PIH1 domain containing 1, isoform D (Pih1D1) in Drosophila melanogaster

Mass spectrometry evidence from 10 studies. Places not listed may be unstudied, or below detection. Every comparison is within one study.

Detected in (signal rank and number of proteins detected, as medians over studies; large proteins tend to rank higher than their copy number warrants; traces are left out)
  testis — rank 1400 of 5700 (1 study)
  head — rank 3600 of 5800 (2 studies, 3600 to 3700)
  prepupa — rank 4700 of 6900 (1 study)

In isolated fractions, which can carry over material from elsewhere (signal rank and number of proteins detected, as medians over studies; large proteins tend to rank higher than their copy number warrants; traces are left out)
  Kc167 cells, nucleus — rank 730 of 3600 (1 study)

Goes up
  indirect flight muscles of adult Drosophila melanogaster; salm knockdown vs wild type: 1.6x (n=2)
  Drosophila S2R+ cells; Fl(2)d knockdown vs lacZ control knockdown: 1.6x (n=4)

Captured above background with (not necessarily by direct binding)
  NeutrAvidin pull-downs of biotinylated proteins from fat body of Drosophila melanogaster larvae 6 h after wing imaginal disc ablation; Golgi Mgat2-TurboID vs lacZ without TurboID: quantified only in Golgi Mgat2-TurboID (n=3)
  NeutrAvidin pull-downs of biotinylated proteins from fat body of Drosophila melanogaster larvae 6 h after wing imaginal disc ablation; cytosolic V5-TurboID vs lacZ without TurboID: quantified only in cytosolic V5-TurboID (n=3)
  anti-GFP pull-downs from ovaries of transgenic Drosophila melanogaster flies; Vasa-GFP pull-down vs GFP alone: quantified only in Vasa (n=3)
  anti-Myc immunoprecipitates from Drosophila melanogaster S2 cells; Myc::Ecd wild-type pull-down vs mock: 150x (n=4)
  anti-Myc immunoprecipitates from Drosophila melanogaster S2 cells; Myc::Ecd del34 pull-down vs mock: 97x (n=4)